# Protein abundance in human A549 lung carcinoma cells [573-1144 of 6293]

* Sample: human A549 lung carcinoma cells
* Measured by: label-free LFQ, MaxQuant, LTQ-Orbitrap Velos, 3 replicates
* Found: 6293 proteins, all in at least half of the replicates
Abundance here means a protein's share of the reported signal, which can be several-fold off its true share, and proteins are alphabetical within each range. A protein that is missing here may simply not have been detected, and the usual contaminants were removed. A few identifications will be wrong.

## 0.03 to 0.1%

* ACO1
* ACSL3
* ACTR1A
* ADAR
* ADSS2
* AGK
* ALDH1B1
* ALDH3A2
* ALDH7A1
* ALYREF
* ARCN1
* ATL3
* BRIX1
* CAPN1
* CAPRIN1
* CAPZA1
* CAVIN1
* CCDC47
* CDC5L
* CHCHD3
* CLIC1
* CLUH
* COTL1
* CPLX2
* CPSF1
* CRYZ
* CS
* CSNK2A1/CSNK2A3
* CSTB
* CTTN
* CYFIP1
* DARS1
* DBN1
* DCTN1
* DDOST
* DDX52
* DDX6
* DIS3
* DNAJA2
* DNAJC13
* DNAJC7
* DNM2
* DOCK7
* DPP3
* ECH1
* EGFR
* EIF1
* EIF3I
* EIF4A3
* EIF4G2
* EMC1
* ENO2
* ERH
* ERO1A
* ERP29
* FAM50A
* FARSA
* FLII
* GALNT2
* GEMIN5
* GFM1
* GMPS
* GNB1
* GOT1
* GRSF1
* HEATR1
* HMGB3
* HNRNPA0
* KHSRP
* LARP1
* LETM1
* LMNB2
* LUC7L2/FMC1
* MACROH2A1
* MCM5
* MCTS1
* MDH1
* MPST
* MRTO4
* MTCH2
* MYO1B
* MYO1E
* MYO6
* NAP1L4
* NDUFA10
* NDUFA9
* NDUFS1
* NIBAN2
* NIPSNAP1
* NSUN2
* NUCB1
* NUP155
* NUP160
* NUP205
* NUP98
* OSBP
* OTUB1
* P4HA1
* PARK7
* PDCD11
* PLOD1
* PON2
* PPP2CB
* PPP2R2A
* PRDX3
* PSMA6
* PSMC6
* PSMD11
* PSMD6
* PSME2
* PUM3
* QARS1
* RAB10
* RAB2A
* RAB6A
* RAD50
* RBBP4
* RDX
* RNF20
* RPL11
* RPL14
* RPL18A
* RPL26
* RPL27
* RPL7A
* RPL9
* RPS10/RPS10P5
* RPS14
* RPS19
* RPS28
* RRP12
* S100A4
* SAE1
* SAR1A
* SART1
* SEL1L
* SEPTIN7
* SF1
* SF3A1
* SLC25A13
* SLC27A2
* SNRPB
* SRM
* SRP9
* SRRT
* STOML2
* STT3B
* TAGLN
* TARDBP
* TBCB
* THRAP3
* TJP1
* TMED10
* TMEM43
* TMSB4X
* TNPO1
* TNS3
* TOMM70
* TPT1
* TWF2
* UBA2
* UBE2N/UBE2NL
* UCHL1
* UQCRFS1/UQCRFS1P1
* USP14
* VAPA
* XPO7
* YKT6
* YTHDF3
* YWHAG
* ZC3HAV1
* ZW10

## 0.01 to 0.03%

* ABCD3
* ABCE1
* ACAT2
* ACOT9
* ACSL4
* ADAM10
* ADI1
* ADNP
* AFG3L2
* AGR2
* AK1
* AK2
* AKAP12
* ALCAM
* ALDH18A1
* ALDH9A1
* ANKS3
* ANP32A
* ANP32B
* ANXA6
* ANXA8
* AP1G1
* AP1M1
* AP2A2
* AP3D1
* APEH
* API5
* APRT
* AQR
* ARL6IP5
* ARL8A
* ARPC1B
* ATAD3A
* ATOX1
* ATP2B4
* ATP5F1C
* ATP5PB
* ATP6V1B2
* ATRIP
* ATRX
* BANF1
* BASP1
* BCLAF1
* BOLA2
* BOP1
* BTF3
* BZW1
* CAPZA2
* CAPZB
* CARS1
* CAST
* CAV1
* CCAR1
* CCAR2
* CD44
* CDV3
* CEBPZ
* CLINT1
* CLIP1
* CLPTM1L
* CLTB
* CNN2
* CNOT1
* CNP
* CNTN1
* COPG2
* COPZ1
* CORO1C
* COX6C
* CPOX
* CPSF3
* CRIP1
* CSTF3
* CTNNB1
* CTSA
* CUL2
* CUL3
* CUL4A
* CYB5A
* CYB5B
* CYCS
* DARS2
* DAZAP1
* DDX18
* DDX23
* DDX24
* DEK
* DIAPH1
* DNAAF5
* DNAJB1
* DNAJC3
* DNAJC9
* DNM1L
* DRG1
* DTYMK
* DYNC1I2
* DYNC1LI1
* ECPAS
* EDC4
* EHD1
* EHD2
* EIF2A
* EIF2AK2
* EIF2S2
* EIF3H
* EIF4B
* EIF4H
* ELAC2
* ELAVL1
* ELOB
* EMD
* EML4
* EPB41L2
* EPHA2
* ERGIC1
* ERLIN2
* ESD
* ETFB
* EWSR1
* FAF2
* FAM120A
* FDFT1
* FDPS
* FDXR
* FERMT2
* FH
* FLOT1
* FTSJ3
* FUBP1
* FXR1
* G3BP2
* GBF1
* GDI1
* GLOD4
* GNG12
* GNL3
* GPD2
* GRB2
* GRHPR
* GSTK1
* HADH
* HCFC1
* HKDC1
* HMGB2
* HMGCS1
* HMOX1
* HNRNPDL
* HP1BP3
* HPRT1
* HSD17B12
* HSPA2
* HSPBP1
* HTATIP2
* IDH2
* IDH3A
* IDH3B
* IGF2BP3
* IKBIP
* IMUP
* INF2
* ITGAV
* ITPA
* ITPR3
* JPT1
* KPNA4
* LACTB2
* LAMB1
* LBR
* LMAN1
* LSM2
* MAGOH
* MAP2K1
* MAT2A
* MDN1
* ME1
* ME2
* METAP1
* METAP2
* MFN2
* MGST1
* MGST3
* MISP
* MOB1A
* MPHOSPH10
* MPRIP
* MRPS23
* MRPS9
* MSH2
* MTDH
* MTHFD2
* MTPN
* MTREX
* MTX1
* NAA10
* NACA
* NANS
* NAXE
* NCAPG
* NCBP1
* NDUFA13
* NDUFA4
* NDUFA5
* NDUFC2
* NDUFS2
* NDUFV1
* NEDD8
* NIFK
* NIP7
* NIT2
* NLRP2
* NNMT
* NOC3L
* NOL11
* NPLOC4
* NPTN
* NRDC
* NSF
* NSFL1C
* NT5C2
* NUDCD1
* NUP133
* NUP214
* NUP85
* ORC3
* PABPN1
* PAFAH1B1
* PAK1IP1
* PAK2
* PALLD
* PC
* PCYOX1
* PDCD6
* PDHA1
* PDLIM1
* PDLIM5
* PDLIM7
* PDXDC1
* PELP1
* PES1
* PGAM5
* PGM1
* PHGDH
* PITPNB
* PITRM1
* PLA2G4A
* PLAA
* PLK1
* PLOD2
* PNPO
* PNPT1
* POLDIP2
* POLR1A
* POLR2A
* POLR2B
* PPID
* PPP1R12A
* PPP4R3A
* PRDX5
* PREP
* PRKCA
* PRPF31
* PRPF40A
* PRPF6
* PRRC2C
* PSIP1
* PSMA1
* PSMA2
* PSMA3
* PSMA5
* PSMB3
* PSMD7
* PSMD8
* PTGR1
* PTPRF
* PUS7
* RAB11B/RAB11A
* RAB14
* RAB3GAP1
* RAB5C
* RAD23B
* RBM25
* RBM3
* RBM39
* RBM8A
* RCC1
* RCC2
* RNPEP
* ROCK2
* RP11-422P24.3-002
* RPF2
* RPL10/RPL10L
* RPL19
* RPL21
* RPL23
* RPL31
* RPL32
* RPL34
* RPL35
* RPL35A
* RPL37A
* RPL38
* RPS12
* RPS15
* RPS21
* RPS23
* RPS6KA3
* RRM2
* RTRAF
* SAMM50
* SCP2
* SEC23A
* SEC23IP
* SEC31A
* SEH1L
* SERPINB1
* SERPINB6
* SF3A3
* SFXN1
* SKIC8
* SKP1
* SLC12A2
* SLC25A11
* SLC25A24
* SLC2A1
* SLC38A2
* SLC7A5
* SMAD2
* SMC4
* SMCHD1
* SMS
* SNRPC
* SNRPD2
* SNX6
* SON
* SORD
* SPAG9
* SPCS2
* SQOR
* SRP14
* SRP54
* SRP68
* SRPK1
* SRSF6
* SSR4
* ST13/ST13P5/ST13P4
* STAT3
* SUCLA2
* SUCLG2
* SUGT1
* SUPT6H
* SURF4
* SYAP1
* TBCE
* TBL3
* TBRG4
* TCERG1
* THOC2
* THOC6
* TIMM44
* TMED9
* TNPO3
* TPD52L2
* TPP2
* TRA2B
* TRIM25
* TRIM4
* TRIP12
* TRMT10C
* TRNT1
* TST
* TUBA4A
* TUBB8/TUBB8B
* TWF1
* TXNDC17
* TXNL1
* U2AF1
* UBA6
* UBAP2L
* UBE2I
* UBE2V1
* UCHL3
* UGGT1
* UGP2
* UHRF1
* UMPS
* UNC45A
* UTRN
* VBP1
* VPS13C
* VRK1
* WARS1
* WDR12
* WDR46
* XPNPEP1
* XPO5
* YBX1
* YLPM1
* ZFR
* ZMPSTE24
* ZNF326